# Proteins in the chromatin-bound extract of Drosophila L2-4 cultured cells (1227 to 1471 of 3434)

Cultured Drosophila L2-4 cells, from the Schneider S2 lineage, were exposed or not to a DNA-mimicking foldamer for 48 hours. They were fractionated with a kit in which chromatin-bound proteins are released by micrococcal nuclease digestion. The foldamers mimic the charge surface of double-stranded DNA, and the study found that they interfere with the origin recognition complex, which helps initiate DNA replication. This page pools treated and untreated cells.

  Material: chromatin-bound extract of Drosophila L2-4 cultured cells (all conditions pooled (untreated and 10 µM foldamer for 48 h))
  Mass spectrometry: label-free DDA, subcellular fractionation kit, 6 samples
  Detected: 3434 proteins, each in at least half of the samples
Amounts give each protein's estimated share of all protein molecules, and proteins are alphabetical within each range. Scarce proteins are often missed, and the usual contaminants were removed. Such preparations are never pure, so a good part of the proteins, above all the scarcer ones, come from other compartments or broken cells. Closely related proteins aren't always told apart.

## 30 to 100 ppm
Leucyl-tRNA synthetase (Aats-leu) [Q9VZ82]; Adenosine kinase (AdenoK) [Q9VU39]; 1-Acylglycerol-3-phosphate O-acyltransferase 3, isoform E (Agpat3) [D5AEK7]; Adenosylhomocysteinase-like 1 (AhcyL1) [Q9VZX9]; Apoptosis-linked gene-2 (Alg-2) [A8Y589]; COP9 signalosome complex subunit 2 (alien) [Q94899]; Alpha-mannosidase 2 (alpha-Man-IIa) [Q24451]; RE28913p (anon2A5) [Q9VES8]; Adaptor protein complex 1, mu subunit (AP-1mu) [O62531]; AP complex subunit sigma (AP-1sigma) [Q9VCF4]; BcDNA.GH10614 (Ar3) [Q9Y112]; Arginase (arg) [O76895]; Serrate RNA effector molecule homolog (Ars2) [Q9V9K7]; Alpha-tubulin N-acetyltransferase 1 (Atat) [Q9VSY4]; ATP synthase subunit O, mitochondrial (ATPsynO) [Q24439]; CG16985 protein (BcDNA:RE30174) [Q9VZZ6]; Protein bicaudal D (BicD) [P16568]; Borealin (borr) [Q9VLD6]; Stress-activated protein kinase JNK (bsk) [P92208]; Bystin (bys) [P51406]; Cullin-associated NEDD8-dissociated protein 1 (Cand1) [Q9VKY2]; Glyoxylate reductase/hydroxypyruvate reductase (CCG31673) [X2J9A5]; Cerebral cavernous malformation 3 (Ccm3) [Q9VF70].
Cell division cycle 5, isoform A (Cdc5) [Q9W0R0]; FAM172 family protein homolog CG10038 (CG10038) [Q95RN0]; Terminal ADP-ribose protein glycohydrolase 2, isoform C (CG10517) [Q86BG8]; Nucleolar protein 16 (CG11563-RA) [Q9V9U9]; Probable dimethyladenosine transferase (CG11837) [Q9VAQ5]; LD21545p (cg12129) [Q7JW66]; Probable peptidyl-tRNA hydrolase 2 (CG1307) [O97067]; RE70333p (cg1316) [Q9VZE4]; Serine/threonine-protein kinase CG17528 (CG17528) [Q7PLI7]; Ribosome biogenesis protein NOP53 (CG1785) [Q9W3C2]; eEF1A lysine and N-terminal methyltransferase homolog (CG2614) [Q9VIK9]; CDK5RAP3 protein homolog (CG30291) [Q95SK3]; LD45607p (CG31879) [Q7KTG0]; RRP15-like protein (CG3817) [Q9VFE6]; RE21371p (CG3884) [Q8SZ28]; Coiled-coil domain-containing protein 25 (CG4593-RA) [Q9W3T2]; RE59232p (CG7477) [Q9VEG8]; Alpha-MPP (CG8728-RA) [Q7K3W2]; Reticulocalbin-3 (CG9112) [M9PC74]; Chromator, isoform A (Chro) [Q86BS3]; Ciboulot, isoform A (cib) [O97428]; Casein kinase I isoform alpha (CkIalpha) [P54367]; Thioredoxin domain-containing protein 17 (cl) [Q9VMQ9].
ATP-dependent Clp protease proteolytic subunit (ClpP) [Q9VKY3]; Cap-specific mRNA (nucleoside-2'-O-)-methyltransferase 1 (Cmtr1) [Q9W4N2]; Carnitine palmitoyltransferase 2 (CPT2) [Q9VZW7]; Protein crooked neck (crn) [P17886]; Activator protein 4 (crp) [Q9V406]; Exportin-2 (Cse1) [Q9XZU1]; COP9 signalosome subunit 5, isoform B (CSN5) [A0A0B4KHM2]; Cathepsin F (CtsF) [Q9VN93]; Cullin homolog 1 (Cul1) [Q24311]; G2/mitotic-specific cyclin-B (CycB) [P20439]; KRR1 small subunit processome component homolog (dbe) [Q9VPU8]; Decapping protein 1, isoform A (DCP1) [Q9W1H5]; GEO07882p1 (dHYPK) [Q9VFN9]; LP21121p (dmCG15098) [Q4QQB9]; LD30995p (Dmel\CG10098) [Q9VI64]; SD03870p (Dmel\CG10376) [Q9VJ61]; LD30439p (Dmel\CG12608) [Q9VXW3]; LD47550p (Dmel\CG1671) [Q7JQT9]; ATP-binding cassette sub-family F member 1 (Dmel\CG1703) [Q9VYW4]; Tubulin-specific chaperone A (Dmel\CG1890) [Q9V9U7]; LD41718p (Dmel\CG2260) [Q9W3K3]; LP10490p (Dmel\CG33523) [Q9VRR4]; LD27920p (Dmel\CG4806) [Q9W124].
Thioredoxin-related transmembrane protein 1 (Dmel\CG5554) [Q9W1I7]; GH23390p (Dmel\CG6028) [Q95SI7]; FGE-sulfatase domain-containing protein (Dmel\CG7049) [Q9W0U6]; GTPase Era, mitochondrial (Dmel\CG7488) [Q9VG07]; GH14121p (Dmel\CG8043) [Q9VHN4]; Glyoxylate reductase/hydroxypyruvate reductase (Dmel\CG9331) [Q7KT11]; U6 snRNA-associated Sm-like protein LSm6 (Dmel\CG9344) [Q9W2P5]; Coiled-coil domain-containing protein 43 (Dmel\CG9586) [Q8SYU0]; Drongo, isoform I (drongo) [B7Z005]; Enhancer of mRNA-decapping protein 3 (Edc3) [Q9VVI2]; Complex I assembly factor Egm, mitochondrial (Egm) [Q5U117]; Elongator complex protein 6 (Elp6) [Q9VFW4]; Electron transfer flavoprotein-ubiquinone oxidoreductase (Etf-QO) [Q7JWF1]; FI01459p (Fam114A) [Q9VF39]; Fork head transcription factor long isoform (fd68A) [Q0E8F8]; Flotillin 2, isoform F (Flo2) [A4V4F2]; Serine/threonine-protein phosphatase beta isoform (flw) [P48462]; Farnesyl transferase alpha, isoform A (Fnta) [Q9VR31]; Homeotic protein female sterile (fs(1)h) [P13709]; GCS light chain (Gclm) [Q9VCW6]; Putative hydroxypyruvate isomerase (Gip) [P36951]; Gilgamesh, isoform C (gish) [Q8INB6]; Mannose-1-phosphate guanylyltransferase catalytic subunit beta (Gmppb) [Q7JZB4].
Grasp65 (Grasp65) [Q9VW57]; GH27579p (grsm) [Q9V3D8]; Glutathione S-transferase D5 (GstD5) [Q9VG95]; Glutathione S transferase E13, isoform A (GstE13) [Q7JVI6]; Histidine triad nucleotide binding protein 1, isoform B (HINT1) [Q86BQ4]; Homer (homer) [O96607]; Imaginal disk growth factor 6 (Idgf6) [Q23997]; Importin-9 (Ipo9) [Q9VGP4]; ATP-dependent DNA helicase 2 subunit 1 (Irbp) [Q23976]; Citrate hydro-lyase (Irp-1A) [Q9VCV4]; Probable serine hydrolase (kraken) [O18391]; Kurtz arrestin (krz) [Q9V393]; Protein BUD31 homolog (l(1)10Bb) [O97454]; RNA cytidine acetyltransferase (l(1)G0020) [Q9W3C1]; Dynactin subunit 6 (l(2)37Ce) [Q9VIZ1]; Coiled-coil and C2 domain-containing protein 1-like (l(2)gd1) [Q9VKJ9]; DnaJ homolog l(2)tid, mitochondrial (l(2)tid) [Q27237]; Ragulator complex protein LAMTOR4 homolog (Lamtor4) [Q9VZL6]; MAP kinase-activated protein kinase 2 (MAPk-Ak2) [P49071]; Probable methylcrotonoyl-CoA carboxylase beta chain, mitochondrial (Mccc2) [Q9V9A7]; DNA replication licensing factor Mcm3 (Mcm3) [Q9XYU1]; Probable Golgi SNAP receptor complex member 2 (Membrin) [Q9VRL2]; Mitochondrial import receptor subunit TOM22 homolog (mge) [Q9VZL1].
Cysteine and histidine-rich domain-containing protein morgana (mora) [Q9VCC0]; NuA4 complex subunit EAF3 homolog (MRG15) [Q9Y0I1]; GM03767p (mRpL12) [Q9VSR5]; Large ribosomal subunit protein bL19m (mRpL19) [Q9VHN6]; Mitochondrial ribosomal protein L53 (mRpL53) [A1Z9J6]; Mitochondrial ribosomal protein S2 (mRpS2) [Q8MSS7]; Myb-binding protein 1A (Mybbp1A) [Q9W5E4]; Nucleoporin Ndc1 (Ndc1) [Q9VCG4]; NADH dehydrogenase [ubiquinone] 1 alpha subcomplex assembly factor 3 (NdufAF3) [Q9W1H9]; E3 ubiquitin-protein ligase Nedd-4 (Nedd4) [Q9VVI3]; LP16634p (Nepl6) [Q9VME2]; Protein nessun dorma (nesd) [Q9VIP0]; RNA-binding protein spenito (nito) [Q7KMJ6]; LP18708p (nocte) [Q9W2U7]; Splicing factor 3A subunit 3 (noi) [O46106]; FI23714p1 (Nrd1) [Q9VYT3]; Guanine nucleotide-binding protein-like 3 homolog (Ns1) [Q8MT06]; Vesicle-fusing ATPase 2 (Nsf2) [P54351]; Non-specific lethal 1, isoform F (nsl1) [Q0KI68]; Nuclear pore complex protein Nup133 (Nup133) [Q9VCW3]; Non-specific serine/threonine protein kinase (Pak3) [Q9VEV1]; Peroxisomal membrane protein PEX14 (Pex14) [Q9VPB8]; Phosphatidylinositol glycan anchor biosynthesis class S (PIG-S) [Q9VC10].
Phosphatidylserine decarboxylase proenzyme, mitochondrial (Pisd) [Q9VCE0]; GM01519p (Pld3) [Q9VIF2]; Pinin, isoform A (Pnn) [Q9VH84]; DNA polymerase delta subunit 2 (PolD2) [Q9W088]; DNA polymerase delta subunit 3 (PolD3) [Q9Y118]; DNA-directed RNA polymerase I subunit RPA2 (Polr1B) [P20028]; GM14138p (PP2C) [Q9VR62]; Serine/threonine-protein phosphatase 4 catalytic subunit (Pp4-19C) [O76932]; DNA primase large subunit (Prim2) [Q9VPH2]; PRP6 homolog (Prp6) [Q9VVU6]; Pre-mRNA processing factor 8 (Prp8) [A1Z8U0]; Non-specific serine/threonine protein kinase (Prpk) [Q9VRJ6]; Tyrosine-protein phosphatase non-receptor type 61F (Ptp61F) [Q9W0G1]; Quaking related 54B, isoform A (qkr54B) [Q7KNS5]; Ras-related protein Rab-14 (Rab14) [O18336]; LD21953p (Rab35) [Q9W5X0]; LD44762p (Rab8) [O18338]; Ran binding protein 3, isoform B (RanBP3) [A0A0B4KGQ0]; LD29573p (Rexo5) [Q9VRX7]; Ras-like GTP-binding protein RhoL (RhoL) [Q24192]; Ribose-5-phosphate isomerase (Rpi) [Q8MLS2]; DNA-directed RNA polymerase I subunit RPA1 (RpI1) [P91875]; DNA-directed RNA polymerase subunit (RpI12) [Q9VD81].
Small ribosomal subunit protein eS21 (RpS21) [O76927]; Exosome complex component 10 homolog (Rrp6) [Q9VFF3]; RNA helicase (Rs1) [Q7JQN4]; RNA-binding protein Rsf1 (Rsf1) [Q24491]; Probable RNA 3'-terminal phosphate cyclase-like protein (Rtc1) [P56175]; Reticulon-like protein (Rtnl1) [Q9VMV9]; Scaffold attachment factor B, isoform B (Saf-B) [Q8IMV6]; RH49330p (Sccpdh2) [Q9VG81]; Phospholipid scramblase (scramb2) [Q9VZW1]; Secretory 24AB, isoform C (Sec24AB) [A0A0B4LEK8]; tRNA selenocysteine 1-associated protein 1 (Secp43) [Q8SXG7]; Splicing factor 3A subunit 2 (Sf3a2) [Q9VU15]; GEO01111p1 (SkpA) [O77430]; Smallminded protein (smid) [P91638]; Paraplegin, isoform A (Spg7) [Q9W4W8]; Sphingosine-1-phosphate lyase (Sply) [Q9V7Y2]; IP16419p (Spn42Da) [Q7K8Y3]; Serine palmitoyltransferase 1 (Spt-I) [Q6NR46]; Signal recognition particle 19 kDa protein (Srp19) [P49963]; Signal recognition particle subunit SRP72 (Srp72) [Q9VDK7]; DREAM (Strica) [Q7KHK9]; E3 ubiquitin-protein ligase Su(dx) (Su(dx)) [Q9Y0H4]; Dihydropyrimidine dehydrogenase (su(r)) [Q9W374].
Phosphoinositide 5-phosphatase (Synj) [Q5U0V7]; Syncrip, isoform Q (Syp) [A0A0B4KHI4]; Pleiotropic regulator 1 (Tango4) [Q9VYQ9]; Tubulin-specific chaperone E (Tbce) [A1Z6J5]; Thioester-containing protein 4, isoform B (Tep4) [M9PD73]; FI03495p (Tom70) [Q9VKC8]; LD31235p (TORIP) [Q9VW40]; Torsin-like protein (Torsin) [O77277]; Component 3 of promoter of RISC (trsn) [Q7JVK6]; Poly(A)-specific ribonuclease (twin) [Q9VCB6]; Nedd8-conjugating enzyme UbcE2M (UbcE2M) [Q9VSF3]; GEO06356p1 (Uev1A) [Q9VRL1]; GM04645p (Ugt302C1) [Q9VGT3]; Cytochrome b-c1 complex subunit 7 (UQCR-14) [Q9VXI6]; Ubiquitin carboxyl-terminal hydrolase 39 (Usp39) [Q9VWP1]; V-type proton ATPase subunit G (Vha13) [Q9XZH6]; V-type proton ATPase subunit F 1 (Vha14-1) [Q24583]; MIP08680p (vib) [Q9VDY8]; RE52822p (vlc) [A1Z6H4]; Vacuolar protein sorting-associated protein 35 (Vps35) [Q7KVL7]; IP21091p (Wdr92) [Q9VVM7]; Serine-threonine kinase receptor-associated protein (wmd) [Q9W1N4]; Protein YIPF (Yip1d1) [Q9VK46].
U4/U6.U5 small nuclear ribonucleoprotein 27 kDa protein (ytr) [Q9W1I6]; Zinc-finger protein at 72D, isoform B (Zn72D) [Q86BI3].

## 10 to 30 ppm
NIF3-like protein 1 (anon-35F/36A) [Q9NK57]; ADP-ribosylation factor-like protein 2 (Arl2) [Q06849]; Nucleosomal histone kinase 1 (ball) [Q7KRY6]; BcDNA.LD23634 (BcDNA.LD23634) [Q9V3Y5]; ATP synthase F1 subunit epsilon (BcDNA:RE33866) [Q0E8X8]; Nuclear cap-binding protein subunit 1 (Cbp80) [Q7K4N3]; AaRS-interacting multifunctional protein 3 (CG30185) [Q8MKK1]; Ribosomal RNA-processing protein 8 (CG7137) [Q7K2B0]; Dehydrogenase/reductase SDR family protein 7-like (CG7601) [Q9Y140]; CWF19-like protein 1 homolog (CG7741) [A1Z8J0]; Protein BCCIP homolog (CG9286) [Q9VFR0]; Connector of kinase to AP-1, isoform G (Cka) [M9PF42]; LD32381p (Dmel\CG11975) [Q9VHJ2]; WD repeat-containing protein 89 (Dmel\CG12134) [A1Z827]; PfkB domain-containing protein (Dmel\CG2794) [Q9VPR3]; Uncharacterized protein, isoform B (Dmel\CG6805) [A0A0B4K7D8]; Transmembrane protein 192 (Dmel\CG7523) [Q9VEH2]; Diphthine methyl ester synthase (Dph5) [Q8IN02]; Putative rRNA methyltransferase (dSpb1) [Q9VXK5]; Chromatin modification-related protein MEAF6 (Eaf6) [Q9VRN3]; AP-3 complex subunit delta (g) [P54362].
Gelsolin (Gel) [Q07171]; HEAT repeat-containing protein 1 homolog (Heatr1) [Q9VM75]; Isocitrate dehydrogenase (NAD(+)) 3 non-catalytic subunit gamma, isoform C (Idh3g) [A8JRB8]; Levy, isoform A (levy) [Q9W1N3]; N(6)-adenosine-methyltransferase non-catalytic subunit METTL14 (Mettl14) [Q9VLP7]; LD43650p (Mtch) [Q9V3Y4]; Negative elongation factor E (Nelf-E) [P92204]; Glucose-6-phosphate isomerase (Pgi) [P52029]; Nucleotide exchange factor Sil1 (Sil1) [Q9VBV5]; Succinate-semialdehyde dehydrogenase (Ssadh) [Q9VBP6]; TBC1 domain family member 23 (TBC1D23) [Q9VPW9]; LD17611p (U3-55K) [Q8MSW9]; Ubiquitin carboxyl-terminal hydrolase (Usp5) [Q9VZU7]; GTPase-GDP dissociation stimulator vimar (vimar) [A1Z6S7]; Without children, isoform D (woc) [A0A0B4KI43].